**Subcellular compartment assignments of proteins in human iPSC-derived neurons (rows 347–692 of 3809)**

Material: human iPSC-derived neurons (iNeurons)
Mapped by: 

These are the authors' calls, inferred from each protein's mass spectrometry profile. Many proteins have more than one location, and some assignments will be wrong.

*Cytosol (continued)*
FBXO22 F-box only protein 22 [Q8NEZ5]
FBXO42 F-box only protein 42 [Q6P3S6]
FDPS Farnesyl pyrophosphate synthase [P14324]
FHL3 Four and a half LIM domains protein 3 [Q13643]
FKBP1A Peptidyl-prolyl cis-trans isomerase FKBP1A [P62942]
FKBP1B Peptidyl-prolyl cis-trans isomerase FKBP1B [P68106]
FKBP4 Peptidyl-prolyl cis-trans isomerase FKBP4 [Q02790]
FLAD1 FAD synthase [Q8NFF5]
FLCN Folliculin [Q8NFG4]
FLNB Filamin-B [O75369]
FN3KRP Ketosamine-3-kinase [Q9HA64]
FNIP2 Folliculin-interacting protein 2 [Q9P278]
FNTA Protein farnesyltransferase/geranylgeranyltransferase type-1 subunit alpha [P49354]
FNTB Protein farnesyltransferase subunit beta [P49356]
FSCN1 Fascin [Q16658]
GAB1 GRB2-associated-binding protein 1 [Q13480]
GABARAPL1 Gamma-aminobutyric acid receptor-associated protein-like 1 [Q9H0R8]
GABARAPL2 Gamma-aminobutyric acid receptor-associated protein-like 2 [P60520]
GAK Cyclin-G-associated kinase [O14976]
GALE UDP-glucose 4-epimerase [Q14376]
GALK1 Galactokinase [P51570]
GALM Galactose mutarotase [Q96C23]
GAMT Guanidinoacetate N-methyltransferase [Q14353]
GAN Gigaxonin [Q9H2C0]
GAPDH Glyceraldehyde-3-phosphate dehydrogenase [P04406]
GAPVD1 GTPase-activating protein and VPS9 domain-containing protein 1 [Q14C86]: UniProt gives membrane and endosome
GARS1 Glycine--tRNA ligase [P41250]
GART Trifunctional purine biosynthetic protein adenosine-3 [P22102]
GBE1 1,4-alpha-glucan-branching enzyme [Q04446]
GCLC Glutamate--cysteine ligase catalytic subunit [P48506]
GDF11 Growth/differentiation factor 11 [O95390]: UniProt gives secreted
GDI1 Rab GDP dissociation inhibitor alpha [P31150]
GFUS GDP-L-fucose synthase [Q13630]
GGA1 ADP-ribosylation factor-binding protein GGA1 [Q9UJY5]: UniProt gives Golgi and endosome membrane
GGA3 ADP-ribosylation factor-binding protein GGA3 [Q9NZ52]: UniProt gives Golgi and endosome membrane
GGCT Gamma-glutamylcyclotransferase [O75223]
GGPS1 Geranylgeranyl pyrophosphate synthase [O95749]
GID8 Glucose-induced degradation protein 8 homolog [Q9NWU2]
GLMN Glomulin [Q92990]
GLO1 Lactoylglutathione lyase [Q04760]
GLRX Glutaredoxin-1 [P35754]
GLRX3 Glutaredoxin-3 [O76003]
GLUL Glutamine synthetase [P15104]
GMDS GDP-mannose 4,6 dehydratase [O60547]
GMFB Glia maturation factor beta [P60983]
GMPPA Mannose-1-phosphate guanylyltransferase regulatory subunit alpha [Q96IJ6]
GMPPB Mannose-1-phosphate guanylyltransferase catalytic subunit beta [Q9Y5P6]
GMPR2 GMP reductase 2 [Q9P2T1]
GNE Bifunctional UDP-N-acetylglucosamine 2-epimerase/N-acetylmannosamine kinase [Q9Y223]
GNPDA1 Glucosamine-6-phosphate deaminase 1 [P46926]
GOT1 Aspartate aminotransferase, cytoplasmic [P17174]
GPCPD1 Glycerophosphocholine phosphodiesterase GPCPD1 [Q9NPB8]
GPI Glucose-6-phosphate isomerase [P06744]
GRSF1 G-rich sequence factor 1 [Q12849]
GSDME Gasdermin-E [O60443]
GSPT1 Eukaryotic peptide chain release factor GTP-binding subunit ERF3A [P15170]
GSPT2 Eukaryotic peptide chain release factor GTP-binding subunit ERF3B [Q8IYD1]
GSTCD Glutathione S-transferase C-terminal domain-containing protein [Q8NEC7]
GSTM2 Glutathione S-transferase Mu 2 [P28161]
GSTM3 Glutathione S-transferase Mu 3 [P21266]
GSTO1 Glutathione S-transferase omega-1 [P78417]
GSTP1 Glutathione S-transferase P [P09211]
GTF2A1 Transcription initiation factor IIA subunit 1 [P52655]: UniProt gives nucleus
GTF2E1 General transcription factor IIE subunit 1 [P29083]: UniProt gives nucleus
GYG2 Glycogenin-2 [O15488]
HABP4 Intracellular hyaluronan-binding protein 4 [Q5JVS0]
HACE1 E3 ubiquitin-protein ligase HACE1 [Q8IYU2]
HAT1 Histone acetyltransferase type B catalytic subunit [O14929]
HEBP2 Heme-binding protein 2 [Q9Y5Z4]
HECTD1 E3 ubiquitin-protein ligase HECTD1 [Q9ULT8]
HECTD3 E3 ubiquitin-protein ligase HECTD3 [Q5T447]
HIKESHI Protein Hikeshi [Q53FT3]
HINT1 Adenosine 5'-monophosphoramidase HINT1 [P49773]
HPCAL1 Hippocalcin-like protein 1 [P37235]: UniProt gives membrane
HPRT1 Hypoxanthine-guanine phosphoribosyltransferase [P00492]
HPS6 BLOC-2 complex member HPS6 [Q86YV9]
HS1BP3 HCLS1-binding protein 3 [Q53T59]
HSP90AB1 Heat shock protein HSP 90-beta [P08238]
HSPA14 Heat shock 70 kDa protein 14 [Q0VDF9]
HSPA1A Heat shock 70 kDa protein 1A [P0DMV8]
HSPA2 Heat shock-related 70 kDa protein 2 [P54652]
HSPA4 Heat shock 70 kDa protein 4 [P34932]
HSPA4L Heat shock 70 kDa protein 4L [O95757]
HTT Huntingtin [P42858]
IAH1 Isoamyl acetate-hydrolyzing esterase 1 homolog [Q2TAA2]
IDH1 Isocitrate dehydrogenase [NADP] cytoplasmic [O75874]
IFIT5 Interferon-induced protein with tetratricopeptide repeats 5 [Q13325]: UniProt gives cell projection and ruffle membrane
IFT25 Intraflagellar transport protein 25 homolog [Q9Y547]: UniProt gives cell projection and cilium
IFT27 Intraflagellar transport protein 27 homolog [Q9BW83]
IMPA1 Inositol monophosphatase 1 [P29218]
IMPDH Inosine-5'-monophosphate dehydrogenase [A0A994J749]
IPO11 Importin-11 [Q9UI26]
IPO13 Importin-13 [O94829]
IPO4 Importin-4 [Q8TEX9]
IPO7 Importin-7 [O95373]
IPO8 Importin-8 [O15397]
IPO9 Importin-9 [Q96P70]
IRGQ Immunity-related GTPase family Q protein [Q8WZA9]
ITFG2 KICSTOR complex protein ITFG2 [Q969R8]: UniProt gives lysosome
ITPK1 Inositol-tetrakisphosphate 1-kinase [Q13572]
ITPKC Inositol-trisphosphate 3-kinase C [Q96DU7]
JMY Junction-mediating and -regulatory protein [Q8N9B5]
JPT1 Jupiter microtubule associated homolog 1 [Q9UK76]
KALRN Kalirin [O60229]
KBTBD4 Kelch repeat and BTB domain-containing protein 4 [Q9NVX7]
KBTBD7 Kelch repeat and BTB domain-containing protein 7 [Q8WVZ9]
KCMF1 E3 ubiquitin-protein ligase KCMF1 [Q9P0J7]
KCTD10 BTB/POZ domain-containing adapter for CUL3-mediated RhoA degradation protein 3 [Q9H3F6]: UniProt gives nucleus
KIAA0930 Uncharacterized protein KIAA0930 [Q6ICG6]
KIF21A Kinesin-like protein KIF21A [Q7Z4S6]
KIF5A Kinesin heavy chain isoform 5A [Q12840]
KIF5B Kinesin-1 heavy chain [P33176]
KIFBP KIF-binding protein [A0A1B0GUA3]
KLC2 Kinesin light chain 2 [Q9H0B6]
KLC4 Kinesin light chain 4 [Q9NSK0]
KLHL42 Kelch-like protein 42 [Q9P2K6]
KPNA1 Importin subunit alpha-5 [P52294]
KPNA3 Importin subunit alpha-4 [O00505]
KYAT1 Kynurenine--oxoglutarate transaminase 1 [A0A494C066]
LAGE3 EKC/KEOPS complex subunit LAGE3 [Q14657]
LANCL3 LanC-like protein 3 [Q6ZV70]
LARP6 La-related protein 6 [Q9BRS8]
LDHA L-lactate dehydrogenase A chain [P00338]
LDHB L-lactate dehydrogenase B chain [P07195]
LPIN1 Phosphatidate phosphatase LPIN1 [Q14693]
LRRC20 Leucine-rich repeat-containing protein 20 [Q8TCA0]
LRRC40 Leucine-rich repeat-containing protein 40 [Q9H9A6]
LRRFIP2 Leucine-rich repeat flightless-interacting protein 2 [H7C3N9]
LTA4H Leukotriene A-4 hydrolase [P09960]
LUC7L2 Putative RNA-binding protein Luc7-like 2 [Q9Y383]: UniProt gives nucleus and nucleoplasm
LZIC Protein LZIC [Q8WZA0]
LZTFL1 Leucine zipper transcription factor-like protein 1 [Q9NQ48]
MACROD2 ADP-ribose glycohydrolase MACROD2 [A1Z1Q3]: UniProt gives nucleus
MAN2C1 Alpha-mannosidase 2C1 [Q9NTJ4]
MAP2K2 Dual specificity mitogen-activated protein kinase kinase 2 [P36507]
MAP2K6 Dual specificity mitogen-activated protein kinase kinase 6 [P52564]
MAPDA N6-Methyl-AMP deaminase [Q6DHV7]
MAPK1 Mitogen-activated protein kinase 1 [P28482]
MAPK11 Mitogen-activated protein kinase 11 [Q15759]
MAPK12 Mitogen-activated protein kinase 12 [P53778]
MAPK9 Mitogen-activated protein kinase 9 [P45984]
MAT2A S-adenosylmethionine synthase isoform type-2 [P31153]
MAT2B Methionine adenosyltransferase 2 subunit beta [Q9NZL9]
MDH1 Malate dehydrogenase, cytoplasmic [P40925]
ME1 NADP-dependent malic enzyme [P48163]
METTL21A Protein N-lysine methyltransferase METTL21A [Q8WXB1]
METTL26 Methyltransferase-like 26 [Q96S19]
MICAL1 [F-actin]-monooxygenase MICAL1 [Q8TDZ2]
MIF Macrophage migration inhibitory factor [P14174]
MINDY3 Ubiquitin carboxyl-terminal hydrolase MINDY-3 [Q9H8M7]: UniProt gives nucleus
MKLN1 Muskelin [Q9UL63]
MLST8 Target of rapamycin complex subunit LST8 [Q9BVC4]
MOB2 MOB kinase activator 2 [Q70IA6]
MSTO1 Protein misato homolog 1 [Q9BUK6]
MTAP S-methyl-5'-thioadenosine phosphorylase [Q13126]
MTHFR Methylenetetrahydrofolate reductase (NADPH) [P42898]
MTPN Myotrophin [P58546]
MTURN Maturin [Q8N3F0]
MVD Diphosphomevalonate decarboxylase [P53602]
MVK Mevalonate kinase [Q03426]
MYG1 MYG1 exonuclease [Q9HB07]: UniProt gives nucleus and nucleoplasm
MYH10 Myosin-10 [P35580]: UniProt gives cell projection and lamellipodium
MYH9 Myosin-9 [P35579]
MYL6B Myosin light chain 6B [P14649]
MYO5A Unconventional myosin-Va [Q9Y4I1]
Mgu Uroporphyrinogen-III synthase [P10746]
NAA10 N-alpha-acetyltransferase 10 [P41227]
NAA15 N-alpha-acetyltransferase 15, NatA auxiliary subunit [Q9BXJ9]
NAA20 N-alpha-acetyltransferase 20 [P61599]
NACA Nascent polypeptide-associated complex subunit alpha, muscle-specific form [E9PAV3]
NADSYN1 Glutamine-dependent NAD(+) synthetase [Q6IA69]
NAE1 NEDD8-activating enzyme E1 regulatory subunit [Q13564]: UniProt gives cell membrane
NAGK N-acetyl-D-glucosamine kinase [Q9UJ70]
NAMPT Nicotinamide phosphoribosyltransferase [P43490]
NANS N-acetylneuraminate-9-phosphate synthase [Q9NR45]
NAP1L4 Nucleosome assembly protein 1-like 4 [Q99733]
NAP1L5 Nucleosome assembly protein 1-like 5 [Q96NT1]: UniProt gives nucleus
NARS1 Asparagine--tRNA ligase, cytoplasmic [O43776]
NASP Nuclear autoantigenic sperm protein [P49321]
NCALD Neurocalcin-delta [P61601]
NCK1 SH2/SH3 adapter protein NCK1 [P16333]
NCK2 Cytoplasmic protein NCK2 [O43639]
NCOA7 Nuclear receptor coactivator 7 [Q8NI08]: UniProt gives nucleus
NEDD4L E3 ubiquitin-protein ligase NEDD4-like [Q96PU5]
NEK9 Serine/threonine-protein kinase Nek9 [Q8TD19]
NFKB1 Nuclear factor NF-kappa-B p105 subunit [P19838]
NGLY1 Peptide-N(4)-(N-acetyl-beta-glucosaminyl)asparagine amidase [Q96IV0]
NHERF1 Na(+)/H(+) exchange regulatory cofactor NHE-RF1 [O14745]
NHLRC2 NHL repeat-containing protein 2 [Q8NBF2]
NIT1 Deaminated glutathione amidase [Q86X76]
NIT2 Omega-amidase NIT2 [Q9NQR4]
NKIRAS2 NF-kappa-B inhibitor-interacting Ras-like protein 2 [Q9NYR9]
NME1 Nucleoside diphosphate kinase A [P15531]
NOB1 RNA-binding protein NOB1 [Q9ULX3]: UniProt gives nucleus
NPEPL1 Probable aminopeptidase NPEPL1 [Q8NDH3]
NPEPPS Puromycin-sensitive aminopeptidase [P55786]
NRBP1 Nuclear receptor-binding protein [F8W6G1]
NRBP2 Nuclear receptor-binding protein 2 [Q9NSY0]
NRDC Nardilysin [O43847]: UniProt gives mitochondrion and cell projection
NT5C2 Cytosolic purine 5'-nucleotidase [P49902]
NTMT1 N-terminal Xaa-Pro-Lys N-methyltransferase 1 [Q9BV86]: UniProt gives nucleus
NUBP2 Cytosolic Fe-S cluster assembly factor NUBP2 [Q9Y5Y2]
NUDC Nuclear migration protein nudC [Q9Y266]
NUDCD1 NudC domain-containing protein 1 [Q96RS6]
NUDCD3 NudC domain-containing protein 3 [Q8IVD9]
NUDT11 Diphosphoinositol polyphosphate phosphohydrolase 3-beta [Q96G61]
NUDT14 Uridine diphosphate glucose pyrophosphatase NUDT14 [O95848]
NUDT15 Nucleotide triphosphate diphosphatase NUDT15 [Q9NV35]
NUDT2 Bis(5'-nucleosyl)-tetraphosphatase [asymmetrical] [P50583]
NUDT3 Diphosphoinositol polyphosphate phosphohydrolase 1 [O95989]
NUDT5 ADP-sugar pyrophosphatase [Q9UKK9]: UniProt gives nucleus
NXN Nucleoredoxin [Q6DKJ4]
OGA Protein O-GlcNAcase [O60502]
OGFR Opioid growth factor receptor [Q9NZT2]
OPTN Optineurin [Q96CV9]
OSBPL2 Oxysterol-binding protein-related protein 2 [Q9H1P3]
OSTF1 Osteoclast-stimulating factor 1 [Q92882]
OTUB1 Ubiquitin thioesterase OTUB1 [Q96FW1]
OTULIN Ubiquitin thioesterase otulin [Q96BN8]
OXSR1 Serine/threonine-protein kinase OSR1 [O95747]
PAAF1 Proteasomal ATPase-associated factor 1 [Q9BRP4]
PACSIN2 Protein kinase C and casein kinase substrate in neurons protein 2 [Q9UNF0]
PAFAH1B2 Platelet-activating factor acetylhydrolase IB subunit alpha2 [P68402]
PAFAH1B3 Platelet-activating factor acetylhydrolase IB subunit alpha1 [Q15102]
PAIP1 Polyadenylate-binding protein-interacting protein 1 [Q9H074]
PANK4 4'-phosphopantetheine phosphatase [Q9NVE7]
PBDC1 Protein PBDC1 [Q9BVG4]
PBLD Phenazine biosynthesis-like domain-containing protein [P30039]
PCBD1 Pterin-4-alpha-carbinolamine dehydratase [P61457]
PCYT2 Ethanolamine-phosphate cytidylyltransferase [Q99447]
PDCD5 Programmed cell death protein 5 [O14737]
PDCD6IP Programmed cell death 6-interacting protein [Q8WUM4]
PDCL3 Phosducin-like protein 3 [Q9H2J4]
PDE6D Retinal rod rhodopsin-sensitive cGMP 3',5'-cyclic phosphodiesterase subunit delta [O43924]
PDXK Pyridoxal kinase [O00764]
PDXP Chronophin [Q96GD0]
PEBP1 Phosphatidylethanolamine-binding protein 1 [P30086]
PEF1 Peflin [Q9UBV8]
PEPD Xaa-Pro dipeptidase [A0A8V8TLR1]
PFAS Phosphoribosylformylglycinamidine synthase [O15067]
PFDN1 Prefoldin subunit 1 [O60925]
PFDN2 Prefoldin subunit 2 [Q9UHV9]
PFDN5 Prefoldin subunit 5 [Q99471]
PFDN6 Prefoldin subunit 6 [O15212]
PFKM ATP-dependent 6-phosphofructokinase, muscle type [P08237]
PFKP ATP-dependent 6-phosphofructokinase, platelet type [Q01813]
PFN2 Profilin-2 [P35080]
PGAM1 Phosphoglycerate mutase 1 [P18669]
PGD 6-phosphogluconate dehydrogenase, decarboxylating [P52209]
PGK1 Phosphoglycerate kinase 1 [P00558]
PGK2 Phosphoglycerate kinase 2 [P07205]
PGLS 6-phosphogluconolactonase [O95336]
PGM1 Phosphoglucomutase-1 [P36871]
PGM2L1 Glucose 1,6-bisphosphate synthase [Q6PCE3]
PGP Glycerol-3-phosphate phosphatase [A6NDG6]
PHKB Phosphorylase b kinase regulatory subunit beta [Q93100]: UniProt gives cell membrane
PHKG2 Phosphorylase b kinase gamma catalytic chain, liver/testis isoform [P15735]
PHPT1 14 kDa phosphohistidine phosphatase [Q9NRX4]
PIGW Glucosaminyl-phosphatidylinositol-acyltransferase PIGW [Q7Z7B1]: UniProt gives endoplasmic reticulum
PIK3C3 Phosphatidylinositol 3-kinase catalytic subunit type 3 [Q8NEB9]
PIK3R2 Phosphatidylinositol 3-kinase regulatory subunit beta [O00459]
PIN1 Peptidyl-prolyl cis-trans isomerase NIMA-interacting 1 [Q13526]
PIP4K2C Phosphatidylinositol 5-phosphate 4-kinase type-2 gamma [Q8TBX8]
PITHD1 PITH domain-containing protein 1 [Q9GZP4]
PITPNA Phosphatidylinositol transfer protein alpha isoform [Q00169]
PITPNC1 Cytoplasmic phosphatidylinositol transfer protein 1 [Q9UKF7]
PKN1 Serine/threonine-protein kinase N1 [Q16512]
PLAA Phospholipase A-2-activating protein [Q9Y263]
PLEKHM2 Pleckstrin homology domain-containing family M member 2 [Q8IWE5]
PLEKHO2 Pleckstrin homology domain-containing family O member 2 [Q8TD55]
PMM2 Phosphomannomutase 2 [O15305]
PMVK Phosphomevalonate kinase [Q15126]
PNP Purine nucleoside phosphorylase [P00491]
PNPO Pyridoxine-5'-phosphate oxidase [Q9NVS9]
POP4 Ribonuclease P protein subunit p29 [O95707]: UniProt gives nucleus and nucleolus
PPA1 Inorganic pyrophosphatase [Q15181]
PPAT Amidophosphoribosyltransferase [Q06203]
PPCS Phosphopantothenate--cysteine ligase [Q9HAB8]
PPIA Peptidyl-prolyl cis-trans isomerase A [P62937]
PPM1B Protein phosphatase 1B [O75688]
PPM1E Protein phosphatase 1E [Q8WY54]
PPM1F Protein phosphatase 1F [P49593]
PPP1R11 E3 ubiquitin-protein ligase PPP1R11 [O60927]
PPP1R14B Protein phosphatase 1 regulatory subunit 14B [Q96C90]
PPP1R1C Protein phosphatase 1 regulatory subunit 1C [Q8WVI7]
PPP1R2 Protein phosphatase inhibitor 2 [P41236]
PPP1R37 Protein phosphatase 1 regulatory subunit 37 [O75864]
PPP1R7 Protein phosphatase 1 regulatory subunit 7 [Q15435]: UniProt gives nucleus
PPP2R2A Serine/threonine-protein phosphatase 2A 55 kDa regulatory subunit B alpha isoform [P63151]
PPP2R2D Serine/threonine-protein phosphatase 2A 55 kDa regulatory subunit B delta isoform [Q66LE6]
PPP3CA Protein phosphatase 3 catalytic subunit alpha [Q08209]
PPP4C Serine/threonine-protein phosphatase 4 catalytic subunit [P60510]
PPP4R1 Serine/threonine-protein phosphatase 4 regulatory subunit 1 [Q8TF05]
PPP5C Serine/threonine-protein phosphatase 5 [P53041]
PPP6C Serine/threonine-protein phosphatase 6 catalytic subunit [O00743]
PPP6R1 Serine/threonine-protein phosphatase 6 regulatory subunit 1 [Q9UPN7]
PRDX1 Peroxiredoxin-1 [Q06830]
PRDX2 Peroxiredoxin-2 [P32119]
PRDX6 Peroxiredoxin-6 [P30041]
PREP Prolyl endopeptidase [P48147]
PREX1 Phosphatidylinositol 3,4,5-trisphosphate-dependent Rac exchanger 1 protein [Q8TCU6]
PRKAA1 5'-AMP-activated protein kinase catalytic subunit alpha-1 [Q13131]
PRKAG1 5'-AMP-activated protein kinase subunit gamma-1 [P54619]
PRKCA Protein kinase C alpha type [P17252]
PRKCE Protein kinase C epsilon type [Q02156]
PRMT1 Protein arginine N-methyltransferase 1 [Q99873]
PRMT2 Protein arginine N-methyltransferase 2 [P55345]
PRPH Peripherin [P41219]
PRPS1 Ribose-phosphate pyrophosphokinase 1 [P60891]
PRPSAP2 Phosphoribosyl pyrophosphate synthase-associated protein 2 [O60256]
PRTFDC1 Phosphoribosyltransferase domain-containing protein 1 [Q9NRG1]
PRUNE1 Exopolyphosphatase PRUNE1 [Q86TP1]
PSAT1 Phosphoserine aminotransferase [Q9Y617]
PSMA3 Proteasome subunit alpha type-3 [P25788]
PSMA4 Proteasome subunit alpha type-4 [P25789]
PSMA5 Proteasome subunit alpha type-5 [P28066]
PSMA6 Proteasome subunit alpha type-6 [P60900]
PSMA7 Proteasome subunit alpha type-7 [O14818]
PSMB1 Proteasome subunit beta type-1 [P20618]
PSMB3 Proteasome subunit beta type-3 [P49720]
PSMB5 Proteasome subunit beta type-5 [P28074]
PSMB6 Proteasome subunit beta type-6 [P28072]
PSMB7 Proteasome subunit beta type-7 [Q99436]
PSMC1 26S proteasome regulatory subunit 4 [P62191]
PSMC2 26S proteasome regulatory subunit 7 [P35998]
PSMD1 26S proteasome non-ATPase regulatory subunit 1 [Q99460]
PSMD11 26S proteasome non-ATPase regulatory subunit 11 [O00231]
PSMD12 26S proteasome non-ATPase regulatory subunit 12 [O00232]
PSMD13 26S proteasome non-ATPase regulatory subunit 13 [Q9UNM6]
PSMD2 26S proteasome non-ATPase regulatory subunit 2 [Q13200]
PSMD3 26S proteasome non-ATPase regulatory subunit 3 [O43242]
PSMD6 26S proteasome non-ATPase regulatory subunit 6 [Q15008]
PSMD8 26S proteasome non-ATPase regulatory subunit 8 [R4GMR5]
PSMD9 26S proteasome non-ATPase regulatory subunit 9 [O00233]
PSME2 Proteasome activator complex subunit 2 [Q9UL46]
PSME4 Proteasome activator complex subunit 4 [Q14997]
PSMG3 Proteasome assembly chaperone 3 [Q9BT73]
PTMA Prothymosin alpha [P06454]: UniProt gives nucleus
PTN Pleiotrophin [P21246]: UniProt gives secreted
PTPN11 Tyrosine-protein phosphatase non-receptor type 11 [Q06124]
PTPN12 Tyrosine-protein phosphatase non-receptor type 12 [Q05209]
PTRHD1 Putative peptidyl-tRNA hydrolase PTRHD1 [Q6GMV3]
PTS 6-pyruvoyl tetrahydrobiopterin synthase [Q03393]
PVALB Parvalbumin alpha [P20472]
PYCR3 Pyrroline-5-carboxylate reductase 3 [Q53H96]
PYGB Glycogen phosphorylase, brain form [P11216]